## Cell-surface N-glycoproteins of untreated rat primary cortical neuron cultures (1 to 207 of 829)

Cortical cells from newborn rat pups were grown in culture, with cytosine arabinoside added early to limit astrocyte overgrowth. Glycans on the surface of the living cells were oxidized and tagged with a biotin reagent that cannot enter cells. After digestion, the tagged glycopeptides were captured on streptavidin and released with PNGase F, so the list is strongly enriched for proteins with N-glycosylation sites facing the outside of the cell. These untreated cultures are the controls of an experiment on homeostatic synaptic scaling.

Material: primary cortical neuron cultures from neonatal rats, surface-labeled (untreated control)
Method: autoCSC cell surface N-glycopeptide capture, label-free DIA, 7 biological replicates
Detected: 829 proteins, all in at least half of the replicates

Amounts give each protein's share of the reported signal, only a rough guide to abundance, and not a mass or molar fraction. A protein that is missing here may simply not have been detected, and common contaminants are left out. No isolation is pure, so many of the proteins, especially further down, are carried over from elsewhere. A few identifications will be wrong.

Excitatory amino acid transporter 2 (Slc1a2): 36%; Neural cell adhesion molecule 1 (Ncam1): 9.7%; Solute carrier family 12 member 5 (Slc12a5): 4.5%; Opioid-binding protein/cell adhesion molecule (Opcml): 3.9%; Neuroplastin (Nptn): 3.5%; Sodium/potassium-transporting ATPase subunit beta-1 (Atp1b1): 3%; Thy-1 membrane glycoprotein (Thy1): 3%; Amino acid transporter heavy chain SLC3A2 (Slc3a2): 1.9%; Cell adhesion molecule 2 (Cadm2): 1.9%; Basigin (Bsg): 1.4%; Voltage-dependent calcium channel subunit alpha-2/delta-1 (Cacna2d1): 1.4%; Limbic system-associated membrane protein (Lsamp): 1.3%; Sodium channel regulatory subunit beta-2 (Scn2b): 1.1%; Hepatic and glial cell adhesion molecule (Hepacam): 1.1%; Tyrosine-protein phosphatase non-receptor type substrate 1 (Sirpa): 0.94%; Sodium/potassium-transporting ATPase subunit beta-2 (Atp1b2): 0.81%; Leukocyte surface antigen CD47 (Cd47): 0.8%; Voltage-dependent calcium channel gamma-8 subunit (Cacng8): 0.78%; Lymphocyte antigen 6H (Ly6h): 0.7%; Prolow-density lipoprotein receptor-related protein 1 (Lrp1): 0.68%; Cell adhesion molecule 1 (Cadm1): 0.63%; Intercellular adhesion molecule 5 (Icam5): 0.55%; L1 cell adhesion molecule (L1cam): 0.54%; Contactin-1 (Cntn1): 0.52%.
Major prion protein (Prnp): 0.5%; Cell adhesion molecule 3 (Cadm3): 0.47%; Chondroitin sulfate proteoglycan 5 (Cspg5): 0.47%; G3V881: 0.44%; BDNF/NT-3 growth factors receptor (Ntrk2): 0.39%; Excitatory amino acid transporter 1 (Slc1a3): 0.35%; High affinity cationic amino acid transporter 1 (Slc7a1): 0.33%; Neuronal membrane glycoprotein M6-b (Gpm6b): 0.31%; CD166 antigen (Alcam): 0.3%; Receptor-type tyrosine-protein phosphatase zeta (Ptprz1): 0.29%; Sodium/potassium/calcium exchanger 3 (Slc24a3): 0.28%; Integrin beta-1 (Itgb1): 0.27%; Clusterin (Clu): 0.26%; ADAM metallopeptidase domain 23 (Adam23): 0.25%; Oligodendrocyte-myelin glycoprotein (Omg): 0.23%; Embigin (Emb): 0.22%; CD63 antigen (Cd63): 0.2%; Neuronal cell adhesion molecule (Nrcam): 0.2%; receptor protein-tyrosine kinase (Ephb2): 0.2%; Transient receptor potential cation channel subfamily V member 2 (Trpv2): 0.19%; Cannabinoid receptor 1 (Cnr1): 0.19%; Choline transporter-like protein 2 (Slc44a2): 0.18%; Cell adhesion molecule 4 (Cadm4): 0.18%; Solute carrier family 2, facilitated glucose transporter member 3 (Slc2a3): 0.18%.
Ciliary neurotrophic factor receptor subunit alpha (Cntfr): 0.18%; Nicastrin (Ncstn): 0.17%; Adenylate cyclase type 9 (Adcy9): 0.16%; Nectin-1 (Nectin1): 0.15%; Neuronal pentraxin receptor (Nptxr): 0.14%; Noelin (Olfm1): 0.14%; Solute carrier family 12, member 6 (Slc12a6): 0.14%; Solute carrier family 22 member 23 (Slc22a23): 0.13%; Contactin-associated protein 1 (Cntnap1): 0.13%; Neural cell adhesion molecule L1-like protein (Chl1): 0.13%; Tubulin alpha-1B chain (Tuba1b): 0.13%; Actin, cytoplasmic 1 (Actb/Actg1): 0.13%; Voltage-dependent calcium channel subunit alpha-2/delta-2 (Cacna2d2): 0.13%; Tubulin beta-5 chain (Tubb5): 0.12%; OX-2 membrane glycoprotein (Cd200): 0.12%; Lysosome membrane protein 2 (Scarb2): 0.12%; Neurofascin (Nfasc): 0.12%; Protocadherin 9 (Pcdh9): 0.12%; Neurexin-1 (Nrxn1): 0.12%; Sodium- and chloride-dependent creatine transporter 1 (Slc6a8): 0.12%; A-type potassium channel modulatory protein DPP6 (Dpp6): 0.11%; Neurexin-2 (Nrxn2): 0.11%; Ceruloplasmin (Cp): 0.11%; Receptor-type tyrosine-protein phosphatase eta (Ptprj): 0.11%.
Glypican-1 (Gpc1): 0.1%; Synaptophysin (Syp): 0.096%; Glutamate receptor 2 (Gria2): 0.094%; Sodium-driven chloride bicarbonate exchanger (Slc4a10): 0.088%; Neurocan core protein (Ncan): 0.087%; Tenascin-R (Tnr): 0.086%; Synaptic vesicle glycoprotein 2A (Sv2a): 0.086%; ATP binding cassette subfamily A member 1 (Abca1): 0.08%; Sodium/potassium/calcium exchanger 2 (Slc24a2): 0.079%; Laminin subunit alpha-5 (Lama5): 0.079%; Leucine-rich repeat-containing protein 4B (Lrrc4b): 0.078%; Leucine rich repeat containing 8 VRAC subunit B (Lrrc8b): 0.078%; Adenylate cyclase type 3 (Adcy3): 0.074%; Ephrin-B3 (Efnb3): 0.074%; Ectonucleoside triphosphate diphosphohydrolase 2 (Entpd2): 0.074%; Glutamate receptor 3 (Gria3): 0.073%; Prostaglandin F2 receptor negative regulator (Ptgfrn): 0.069%; CD44 antigen (Cd44): 0.069%; Shisa family member 7 (Shisa7): 0.067%; Synaptic vesicle glycoprotein 2B (Sv2b): 0.066%; Transmembrane glycoprotein NMB (Gpnmb): 0.066%; Receptor protein-tyrosine kinase (Egfr): 0.065%; D3Z981: 0.065%; Extracellular leucine-rich repeat and fibronectin type III domain containing 2 (Elfn2): 0.064%.
Metabotropic glutamate receptor 5 (Grm5): 0.064%; Glycerophosphodiester phosphodiesterase domain containing 2 (Gdpd2): 0.063%; Neuroendocrine convertase 2 (Pcsk2): 0.063%; Solute carrier family 12 member 2 (Slc12a2): 0.062%; Gamma-aminobutyric acid type B receptor subunit 1 (Gabbr1): 0.06%; Lysosome-associated membrane glycoprotein 1 (Lamp1): 0.058%; Glutamate receptor ionotropic, NMDA 1 (Grin1): 0.058%; Neogenin (Neo1): 0.058%; Volume-regulated anion channel subunit LRRC8A (Lrrc8a): 0.058%; Neurexin 3 (Nrxn3): 0.057%; Teneurin transmembrane protein 4 (Tenm4): 0.055%; Zinc transporter ZIP6 (Slc39a6): 0.054%; Semaphorin-7A (Sema7a): 0.053%; IgLON family member 5 (Iglon5): 0.052%; Sodium/potassium-transporting ATPase subunit alpha-2 (Atp1a2): 0.051%; Seizure 6-like protein 2 (Sez6l2): 0.051%; Proton myo-inositol cotransporter (Slc2a13): 0.051%; A0A0G2KA82: 0.05%; Solute carrier family 2, facilitated glucose transporter member 1 (Slc2a1): 0.05%; Glutamate receptor ionotropic, NMDA 2B (Grin2b): 0.049%; A0A0G2K1M7: 0.048%; Plexin B2 (Plxnb2): 0.048%; Metalloendopeptidase (Bmp1): 0.048%; Glutamate receptor 1 (Gria1): 0.048%.
Nectin cell adhesion molecule 2 (Nectin2): 0.047%; CD59 glycoprotein (Cd59): 0.047%; Agrin (Agrn): 0.047%; Integrin subunit alpha V (Itgav): 0.047%; Neural cell adhesion molecule 2 (Ncam2): 0.046%; Transmembrane protein 87A (Tmem87a): 0.046%; Hypoxia up-regulated protein 1 (Hyou1): 0.045%; Sodium channel protein type 8 subunit alpha (Scn8a): 0.044%; Prenylcysteine oxidase 1 (Pcyox1): 0.044%; Peripheral myelin protein 22 (Pmp22): 0.043%; Microfibrillar-associated protein 3-like (Mfap3l): 0.043%; Reticulon-4 receptor (Rtn4r): 0.043%; Gamma-aminobutyric acid receptor subunit alpha-1 (Gabra1): 0.042%; Multiple epidermal growth factor-like domains protein 9 (Megf9): 0.042%; Protocadherin 1 (Pcdh1): 0.041%; Signal transducer CD24 (Cd24): 0.041%; Tomoregulin-1 (Tmeff1): 0.04%; Sodium channel protein type 1 subunit alpha (Scn1a): 0.04%; Lysosome-associated membrane glycoprotein 2 (Lamp2): 0.04%; Thrombospondin type-1 domain-containing protein 7A (Thsd7a): 0.039%; Sialomucin core protein 24 (Cd164): 0.039%; Organic cation/carnitine transporter 2 (Slc22a5): 0.039%; Tetraspanin (Tspan3): 0.039%; ADAM metallopeptidase domain 22 (Adam22): 0.038%.
receptor protein serine/threonine kinase (Bmpr2): 0.037%; Phospholipid phosphatase 1 (Plpp1): 0.037%; Glyceraldehyde-3-phosphate dehydrogenase (Gapdh): 0.037%; Histamine H3 receptor (Hrh3): 0.036%; ATP synthase F(1) complex subunit alpha, mitochondrial (Atp5f1a): 0.036%; Gastrin/cholecystokinin type B receptor (Cckbr): 0.036%; Solute carrier family 24 member 4 (Slc24a4): 0.036%; Glial fibrillary acidic protein (Gfap): 0.035%; F7ESR8: 0.035%; ER membrane protein complex subunit 1 (Emc1): 0.034%; Angiopoietin-related protein 4 (Angptl4): 0.033%; Protein tweety homolog (Ttyh3): 0.032%; Cation-dependent mannose-6-phosphate receptor (M6pr): 0.032%; Cadherin-2 (Cdh2): 0.031%; A0A0G2K1L8: 0.031%; ATP synthase F(1) complex catalytic subunit beta, mitochondrial (Atp5f1b): 0.03%; Myelin protein zero-like protein 1 (Mpzl1): 0.03%; Tumor necrosis factor receptor superfamily member 6 (Fas): 0.029%; Vascular cell adhesion protein 1 (Vcam1): 0.028%; Teneurin-3 (Tenm3): 0.028%; Contactin-3 (Cntn3): 0.027%; A0A140TAA1: 0.027%; Transmembrane protein 132B (Tmem132b): 0.027%; Fibronectin type III domain-containing protein 5 (Fndc5): 0.026%.
Alpha-2A adrenergic receptor (Adra2a): 0.025%; Gamma-aminobutyric acid receptor subunit beta-1 (Gabrb1): 0.025%; Semaphorin 4D (Sema4d): 0.025%; Sodium- and chloride-dependent GABA transporter 3 (Slc6a11): 0.025%; Contactin-2 (Cntn2): 0.025%; Q76GL9: 0.025%; Voltage-gated potassium channel KCNC1 (Kcnc1): 0.025%; Phospholipid phosphatase-related protein type 1 (Plppr1): 0.025%; D3ZXP3: 0.024%; Attractin (Atrn): 0.024%; Sodium channel regulatory subunit beta-1 (Scn1b): 0.024%; Plexin-B1 (Plxnb1): 0.024%; Fibrinogen-like 2 (Fgl2): 0.024%; ADP/ATP translocase 1 (Slc25a4): 0.024%; A0A0G2K9D7: 0.024%; Sodium/calcium exchanger 1 (Slc8a1): 0.023%; Cadherin-6 (Cdh6): 0.023%; Plexin-A4 (Plxna4): 0.023%; Histone H2B (ENSRNOG00000068034): 0.022%; Amino acid transporter (Slc1a5): 0.022%; Elastin microfibril interfacer 1 (Emilin1): 0.022%; Cadherin-13 (Cdh13): 0.022%; Noelin-2 (Olfm2): 0.022%; Coxsackievirus and adenovirus receptor homolog (Cxadr): 0.022%.
Sodium/potassium-transporting ATPase subunit alpha-3 (Atp1a3): 0.022%; Solute carrier family 15 member 2 (Slc15a2): 0.021%; Calmodulin-1 (Calm1/Calm2/Calm3): 0.021%; Neuronal growth regulator 1 (Negr1): 0.02%; Ectonucleoside triphosphate diphosphohydrolase 1 (Entpd1): 0.02%; Reticulon-4 receptor-like 2 (Rtn4rl2): 0.02%; Gamma-aminobutyric acid receptor subunit beta-2 (Gabrb2): 0.02%; Netrin receptor UNC5D (Unc5d): 0.02%; Leucine-rich repeat-containing protein 4 (Lrrc4): 0.019%; Metal cation symporter ZIP14 (Slc39a14): 0.019%; Neurotrimin (Ntm): 0.019%; Malate dehydrogenase, mitochondrial (Mdh2): 0.018%; Adhesion G-protein coupled receptor G1 (Adgrg1): 0.018%; CD151 antigen (Cd151): 0.018%; CD276 antigen (Cd276): 0.018%.

The top of the list is made up of plasma-membrane transporters, ion-channel subunits and adhesion molecules of the immunoglobulin superfamily, such as NCAM1, neuroplastin, Thy-1 and the CADM family, all typical of the neuronal surface. However, the astrocytic glutamate transporter EAAT2 (Slc1a2) ranks first with about a third of the signal, and Hepacam, EAAT1 (Slc1a3) and the Na/K-ATPase beta-2 subunit are also high. The cultures therefore still contain a substantial astrocyte population despite the cytosine arabinoside treatment, and are not purely neuronal. The values are each protein's percentage share of the total captured glycopeptide signal, not absolute amounts. That signal depends on how many glycosylation sites a protein has and how well they are detected, not only on how much of the protein is present.